GALM – Aldose 1-epimerase in Macaca fascicularis [A0A2K5WVT6]

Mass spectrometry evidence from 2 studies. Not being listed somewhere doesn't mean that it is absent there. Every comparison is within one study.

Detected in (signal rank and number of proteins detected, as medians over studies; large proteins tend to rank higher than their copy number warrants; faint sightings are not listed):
- spinal cord | #2000 of 5200 (1 study)
- cerebral cortex | #3100 of 5300 (1 study)

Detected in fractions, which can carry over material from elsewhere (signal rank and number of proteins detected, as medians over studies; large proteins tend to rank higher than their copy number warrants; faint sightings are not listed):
- cerebral cortex, synaptosomes | #1300 of 7900 (1 study)